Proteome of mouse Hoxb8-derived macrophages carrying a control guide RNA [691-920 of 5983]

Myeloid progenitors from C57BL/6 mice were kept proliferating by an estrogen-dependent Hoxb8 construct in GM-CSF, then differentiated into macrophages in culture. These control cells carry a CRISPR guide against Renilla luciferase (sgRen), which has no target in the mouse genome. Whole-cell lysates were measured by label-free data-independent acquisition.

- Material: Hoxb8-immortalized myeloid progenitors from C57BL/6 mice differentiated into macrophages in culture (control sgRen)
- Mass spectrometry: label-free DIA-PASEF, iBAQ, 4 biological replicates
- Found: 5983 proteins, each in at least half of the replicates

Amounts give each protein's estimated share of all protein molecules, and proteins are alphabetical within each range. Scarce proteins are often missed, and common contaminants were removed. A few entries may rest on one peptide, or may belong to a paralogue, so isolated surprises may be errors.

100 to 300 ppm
- Aacs Acetoacetyl-CoA synthetase [Q9D2R0]
- Aars1 Alanine--tRNA ligase, cytoplasmic [Q8BGQ7]
- Acadm Medium-chain specific acyl-CoA dehydrogenase, mitochondrial [P45952]
- Acly ATP-citrate synthase [Q3V117]
- Acsl4 Long-chain-fatty-acid--CoA ligase 4 [Q9QUJ7]
- Adh5 Alcohol dehydrogenase class-3 [P28474]
- Adprh ADP-ribosylhydrolase ARH1 [P54923]
- Ahsa1 Activator of 90 kDa heat shock protein ATPase homolog 1 [Q8BK64]
- Aifm1 Apoptosis-inducing factor 1, mitochondrial [Q9Z0X1]
- Akr1c13 Aldo-keto reductase family 1 member C13 [Q8VC28]
- Anp32e Acidic leucine-rich nuclear phosphoprotein 32 family member E [P97822]
- Ap2a1 AP-2 complex subunit alpha-1 [P17426]
- Api5 Apoptosis inhibitor 5 [O35841]
- Apobr Apolipoprotein B receptor [Q8VBT6]
- Arf5 ADP-ribosylation factor 5 [P84084]
- Arhgap45 Rho GTPase activating protein 45 [G3X9Q3]
- Arhgef1 Rho guanine nucleotide exchange factor (GEF) 1 [E9PUF7]
- Arl6ip1 ADP-ribosylation factor-like protein 6-interacting protein 1 [Q9JKW0]
- Arpc5l Actin-related protein 2/3 complex subunit 5-like protein [Q9D898]
- Asl Argininosuccinate lyase [Q91YI0]
- Atp5pf ATP synthase peripheral stalk subunit F6, mitochondrial [P97450]
- Atp6ap1 V-type proton ATPase subunit S1 [Q9R1Q9]
- Bak1 Bcl-2 homologous antagonist/killer [O08734]
- Bdh1 D-beta-hydroxybutyrate dehydrogenase, mitochondrial [Q80XN0]
- Bid BH3-interacting domain death agonist [P70444]
- Bri3bp BRI3-binding protein [Q8BXV2]
- Brk1 Protein BRICK1 [Q91VR8]
- Bst2 Bone marrow stromal antigen 2 [Q8R2Q8]
- C1qbp Complement component 1 Q subcomponent-binding protein, mitochondrial [Q8R5L1]
- Cacybp Calcyclin-binding protein [Q9CXW3]
- Calu Calumenin [O35887]
- Cd180 CD180 antigen [Q62192]
- Cd84 CD84 antigen [A0A0R4J0K5]
- Chchd3 MICOS complex subunit Mic19 [Q9CRB9]
- Clic4 Chloride intracellular channel protein 4 [Q9QYB1]
- Cltb Clathrin light chain B [Q6IRU5]
- Cmpk2 UMP-CMP kinase 2, mitochondrial [Q3U5Q7]
- Comt Catechol O-methyltransferase [O88587]
- Copb2 Coatomer subunit beta' [O55029]
- Cope Coatomer subunit epsilon [O89079]
- Copg1 Coatomer subunit gamma-1 [Q9QZE5]
- Cops2 COP9 signalosome complex subunit 2 [P61202]
- Copz1 Coatomer subunit zeta-1 [P61924]
- Cpne1 Copine-1 [Q8C166]
- Cpne3 Copine-3 [Q8BT60]
- Crkl Crk-like protein [P47941]
- Csk Tyrosine-protein kinase CSK [P41241]
- Ctsg Cathepsin G [P28293]
- Cyba Cytochrome b-245 light chain [Q61462]
- Cybc1 Cytochrome b-245 chaperone 1 [Q3TYS2]
- Cyfip1 Cytoplasmic FMR1-interacting protein 1 [Q7TMB8]
- Cyth4 Cytohesin-4 [Q80YW0]
- Ddx1 ATP-dependent RNA helicase DDX1 [Q91VR5]
- Degs1 Sphingolipid delta(4)-desaturase DES1 [O09005]
- Dhx9 RNA helicase [E9QNN1]
- Dlat Dihydrolipoyllysine-residue acetyltransferase component of pyruvate dehydrogenase complex, mitochondrial [Q8BMF4]
- Dlst Dihydrolipoyllysine-residue succinyltransferase component of 2-oxoglutarate dehydrogenase complex, mitochondrial [Q9D2G2]
- Dnaja1 DnaJ homolog subfamily A member 1 [P63037]
- Dpp7 Dipeptidyl peptidase 2 [Q9ET22]
- Echs1 Enoyl-CoA hydratase, mitochondrial [Q8BH95]
- Eef1e1 Eukaryotic translation elongation factor 1 epsilon-1 [Q9D1M4]
- Eif1 Eukaryotic translation initiation factor 1 [P48024]
- Eif2s1 Eukaryotic translation initiation factor 2 subunit 1 [Q6ZWX6]
- Eif2s3x Eukaryotic translation initiation factor 2 subunit 3, X-linked [Q9Z0N1]
- Eif3b Eukaryotic translation initiation factor 3 subunit B [Q8JZQ9]
- Eif3c Eukaryotic translation initiation factor 3 subunit C [Q8R1B4]
- Eif3e Eukaryotic translation initiation factor 3 subunit E [P60229]
- Eif3g Eukaryotic translation initiation factor 3 subunit G [Q9Z1D1]
- Eif3h Eukaryotic translation initiation factor 3 subunit H [Q91WK2]
- Eif3i Eukaryotic translation initiation factor 3 subunit I [Q9QZD9]
- Eif3l Eukaryotic translation initiation factor 3 subunit L [Q8QZY1]
- Eif4a3 Eukaryotic initiation factor 4A-III [Q91VC3]
- Eif6 Eukaryotic translation initiation factor 6 [O55135]
- Elavl1 ELAV-like protein 1 [P70372]
- Eprs1 Bifunctional glutamate/proline--tRNA ligase [Q8CGC7]
- Etf1 Eukaryotic peptide chain release factor subunit 1 [Q8BWY3]
- Ethe1 Persulfide dioxygenase ETHE1, mitochondrial [Q9DCM0]
- Farsb Phenylalanine--tRNA ligase beta subunit [Q9WUA2]
- Fhl3 Four and a half LIM domains protein 3 [Q9R059]
- Galns N-acetylgalactosamine-6-sulfatase [Q571E4]
- Glg1 Golgi apparatus protein 1 [Q61543]
- Glipr2 Golgi-associated plant pathogenesis-related protein 1 [Q9CYL5]
- Gls Glutaminase kidney isoform, mitochondrial [D3Z7P3]
- Gm2a Ganglioside GM2 activator [Q60648]
- Gnb1 Guanine nucleotide-binding protein G(I)/G(S)/G(T) subunit beta-1 [P62874]
- Gpd2 Glycerol-3-phosphate dehydrogenase, mitochondrial [Q64521]
- Gsdmd Gasdermin-D [Q9D8T2]
- Gvin1 Interferon-induced very large GTPase 1 [Q80SU7]
- H1-0 Histone H1.0 [P10922]
- Hm13 Signal peptide peptidase [Q9D8V0]
- Idh3b Isocitrate dehydrogenase [Q91VA7]
- Immt MICOS complex subunit Mic60 [Q8CAQ8]
- Ipo5 Importin-5 [Q8BKC5]
- Itgb1 Integrin beta-1 [P09055]
- Itpa Inosine triphosphate pyrophosphatase [Q9D892]
- Kif5b Kinesin-1 heavy chain [Q61768]
- Lamtor3 Ragulator complex protein LAMTOR3 [O88653]
- Lgmn Legumain [O89017]
- Lmnb2 Lamin-B2 [P21619]
- Lnpep Leucyl-cystinyl aminopeptidase [Q8C129]
- Lonp1 Lon protease homolog, mitochondrial [Q8CGK3]
- Lyn Tyrosine-protein kinase Lyn [P25911]
- Lypla1 Acyl-protein thioesterase 1 [P97823]
- Mapk1 Mitogen-activated protein kinase 1 [P63085]
- Mapkapk2 MAP kinase-activated protein kinase 2 [P49138]
- Matr3 Matrin-3 [Q8K310]
- Mesd LRP chaperone MESD [Q9ERE7]
- Mgst3 Glutathione S-transferase 3, mitochondrial [Q9CPU4]
- Mpc2 Mitochondrial pyruvate carrier 2 [Q9D023]
- Mpeg1 Macrophage-expressed gene 1 protein [E9QN37]
- Msra Mitochondrial peptide methionine sulfoxide reductase [Q9D6Y7]
- Mtch2 Mitochondrial carrier homolog 2 [Q791V5]
- Nampt Nicotinamide phosphoribosyltransferase [Q99KQ4]
- Ndufa10 NADH dehydrogenase [ubiquinone] 1 alpha subcomplex subunit 10, mitochondrial [Q99LC3]
- Ndufa2 NADH dehydrogenase [ubiquinone] 1 alpha subcomplex subunit 2 [Q9CQ75]
- Ndufa6 NADH dehydrogenase [ubiquinone] 1 alpha subcomplex subunit 6 [Q9CQZ5]
- Ndufa7 NADH dehydrogenase [ubiquinone] 1 alpha subcomplex subunit 7 [Q9Z1P6]
- Ndufa8 NADH dehydrogenase [ubiquinone] 1 alpha subcomplex subunit 8 [Q9DCJ5]
- Ndufb1 NADH dehydrogenase [ubiquinone] 1 beta subcomplex subunit 1 [P0DN34]
- Ndufb7 NADH dehydrogenase [ubiquinone] 1 beta subcomplex subunit 7 [Q9CR61]
- Ndufs1 NADH-ubiquinone oxidoreductase 75 kDa subunit, mitochondrial [Q91VD9]
- Ndufs8 NADH dehydrogenase [ubiquinone] iron-sulfur protein 8, mitochondrial [Q8K3J1]
- Nherf1 Na(+)/H(+) exchange regulatory cofactor NHE-RF1 [P70441]
- Niban1 Protein Niban 1 [Q3UW53]
- Nmt1 Glycylpeptide N-tetradecanoyltransferase 1 [O70310]
- Nt5dc2 5'-nucleotidase domain containing 2 [A0A2I3BR81]
- Nudc Nuclear migration protein nudC [O35685]
- Nudcd2 NudC domain-containing protein 2 [Q9CQ48]
- Nudt21 Cleavage and polyadenylation specificity factor subunit 5 [Q9CQF3]
- Ola1 Obg-like ATPase 1 [Q9CZ30]
- Pacsin2 Protein kinase C and casein kinase substrate in neurons protein 2 [Q9WVE8]
- Pafah1b1 Platelet-activating factor acetylhydrolase IB subunit beta [P63005]
- Pafah1b3 Platelet-activating factor acetylhydrolase IB subunit alpha1 [Q61205]
- Pak2 Serine/threonine-protein kinase PAK 2 [Q8CIN4]
- Pcmt1 Protein-L-isoaspartate O-methyltransferase [E0CYV0]
- Pcyox1 Prenylcysteine oxidase 1 [Q9CQF9]
- Pcyt1a Choline-phosphate cytidylyltransferase A [P49586]
- Pef1 Peflin [Q8BFY6]
- Pfdn2 Prefoldin subunit 2 [O70591]
- Pfdn6 Prefoldin subunit 6 [Q03958]
- Pgm1 Phosphoglucomutase-1 [Q9D0F9]
- Pin4 Peptidyl-prolyl cis-trans isomerase NIMA-interacting 4 [Q9CWW6]
- Pla2g15 Lysosomal phospholipase A and acyltransferase [Q8VEB4]
- Pld3 5'-3' exonuclease PLD3 [O35405]
- Pmm2 Phosphomannomutase 2 [Q9Z2M7]
- Pon2 Serum paraoxonase/arylesterase 2 [Q62086]
- Pon3 Serum paraoxonase/lactonase 3 [Q62087]
- Ppa1 Inorganic pyrophosphatase [Q9D819]
- Ppp1ca Serine/threonine-protein phosphatase PP1-alpha catalytic subunit [P62137]
- Ppp1r7 Protein phosphatase 1 regulatory subunit 7 [Q3UM45]
- Prcp Lysosomal Pro-X carboxypeptidase [Q7TMR0]
- Prep Prolyl endopeptidase [Q9QUR6]
- Psmb6 Proteasome subunit beta type-6 [Q60692]
- Psmd1 26S proteasome non-ATPase regulatory subunit 1 [Q3TXS7]
- Psmd3 26S proteasome non-ATPase regulatory subunit 3 [P14685]
- Ptbp3 Polypyrimidine tract-binding protein 3 [Q8BHD7]
- Ptrh2 Peptidyl-tRNA hydrolase 2, mitochondrial [Q8R2Y8]
- Pycr2 Pyrroline-5-carboxylate reductase 2 [Q922Q4]
- Pygl Glycogen phosphorylase, liver form [Q9ET01]
- Pyhin1 Pyrin and HIN domain-containing protein 1 [Q8BV49]
- Q91V76 Ester hydrolase C11orf54 homolog
- Rab18 Ras-related protein Rab-18 [P35293]
- Rab2a Ras-related protein Rab-2A [P53994]
- Rab2b Ras-related protein Rab-2B [P59279]
- Rab32 Ras-related protein Rab-32 [Q9CZE3]
- Rab8b Ras-related protein Rab-8B [P61028]
- Rala Ras-related protein Ral-A [P63321]
- Rer1 Protein RER1 [Q9CQU3]
- Rpl22l1 Ribosomal protein eL22-like 1 [Q9D7S7]
- Rpl35a Large ribosomal subunit protein eL33 [O55142]
- Rps10 Small ribosomal subunit protein eS10 [P63325]
- Rraga Ras-related GTP-binding protein A [Q80X95]
- Rtcb RNA-splicing ligase RtcB homolog [Q99LF4]
- Ruvbl1 RuvB-like 1 [P60122]
- Sar1b Small COPII coat GTPase SAR1B [Q9CQC9]
- Sarnp SAP domain-containing ribonucleoprotein [Q9D1J3]
- Sash3 SAM and SH3 domain-containing protein 3 [Q8K352]
- Scp2 Sterol carrier protein 2 [P32020]
- Scpep1 Retinoid-inducible serine carboxypeptidase [Q920A5]
- Sdf2l1 Stromal cell-derived factor 2-like protein 1 [Q9ESP1]
- Septin7 Septin [E9Q1G8]
- Serbp1 SERPINE1 mRNA-binding protein 1 [Q9CY58]
- Serpinb1a Leukocyte elastase inhibitor A [Q9D154]
- Sf3b5 Splicing factor 3B subunit 5 [Q923D4]
- Sfxn3 Sideroflexin-3 [Q91V61]
- Slc3a2 Amino acid transporter heavy chain SLC3A2 [P10852]
- Snrnp70 U1 small nuclear ribonucleoprotein 70 kDa [Q62376]
- Snrpd1 Small nuclear ribonucleoprotein Sm D1 [P62315]
- Snx6 Sorting nexin-6 [Q6P8X1]
- Soat1 Sterol O-acyltransferase 1 [Q61263]
- Sord Sorbitol dehydrogenase [Q64442]
- Spr Sepiapterin reductase [Q91XH5]
- Sqor Sulfide:quinone oxidoreductase, mitochondrial [Q9R112]
- Srm Spermidine synthase [Q64674]
- Srp14 Signal recognition particle 14 kDa protein [P16254]
- Stap1 Signal-transducing adaptor protein 1 [Q9JM90]
- Stmn1 Stathmin [P54227]
- Strap Serine-threonine kinase receptor-associated protein [Q9Z1Z2]
- Sub1 Activated RNA polymerase II transcriptional coactivator p15 [P11031]
- Sugt1 Protein SGT1 homolog [Q9CX34]
- Surf4 Surfeit locus protein 4 [Q64310]
- Syk Tyrosine-protein kinase SYK [P48025]
- Sypl1 Synaptophysin-like protein 1 [O09117]
- Tbcb Tubulin-folding cofactor B [Q9D1E6]
- Tbxas1 Thromboxane-A synthase [P36423]
- Tma7 Translation machinery-associated protein 7 [Q8K003]
- Tomm34 Mitochondrial import receptor subunit TOM34 [Q9CYG7]
- Tor1aip1 Torsin-1A-interacting protein 1 [Q921T2]
- Tpd52l2 Tumor protein D54 [Q9CYZ2]
- Tpp2 Tripeptidyl-peptidase 2 [Q64514]
- Trap1 Heat shock protein 75 kDa, mitochondrial [Q9CQN1]
- Trappc3 Trafficking protein particle complex subunit 3 [O55013]
- Trim28 Transcription intermediary factor 1-beta [Q62318]
- U2af1 Splicing factor U2AF 35 kDa subunit [Q9D883]
- Ube2g2 Ubiquitin-conjugating enzyme E2 G2 [P60605]
- Ube2k Ubiquitin-conjugating enzyme E2 K [P61087]
- Ubl5 Ubiquitin-like protein 5 [Q9EPV8]
- Ubl7 Ubiquitin-like protein 7 [Q91W67]
- Ubqln1 Ubiquilin-1 [Q8R317]
- Uchl5 Ubiquitin carboxyl-terminal hydrolase isozyme L5 [Q9WUP7]
- Uqcrc2 Cytochrome b-c1 complex subunit 2, mitochondrial [Q9DB77]
- Uso1 General vesicular transport factor p115 [Q9Z1Z0]
- Vars1 Valine--tRNA ligase [Q9Z1Q9]
- Vav1 Proto-oncogene vav [P27870]
- Vps25 Vacuolar protein-sorting-associated protein 25 [Q9CQ80]
- Vps26a Vacuolar protein sorting-associated protein 26A [P40336]
- Vps4b Vacuolar protein sorting-associated protein 4B [P46467]
- Wars1 Tryptophan--tRNA ligase, cytoplasmic [P32921]
- Wbp2 WW domain-binding protein 2 [P97765]
- Xdh Xanthine dehydrogenase/oxidase [Q00519]